Dolichyl-diphosphooligosaccharide--protein glycosyltransferase 48 kDa subunit (ddost) in Xenopus tropicalis

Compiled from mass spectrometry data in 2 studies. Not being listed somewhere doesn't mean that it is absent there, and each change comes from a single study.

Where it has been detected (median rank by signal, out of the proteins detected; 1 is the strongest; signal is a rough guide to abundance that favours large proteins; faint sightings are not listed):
- embryo — no. 450 of 1900 (1 study)
- back skin — no. 550 of 2100 (1 study)
- toe tip with claw — no. 660 of 2100 (1 study)
- toe tip — no. 1000 of 2300 (1 study)

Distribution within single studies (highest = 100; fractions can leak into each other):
- back skin 100, toe tip with claw 78, toe tip 32

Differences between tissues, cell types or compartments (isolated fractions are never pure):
- Xenopus tropicalis; clawless outer toe tips vs back skin: 3.4x lower (n=3)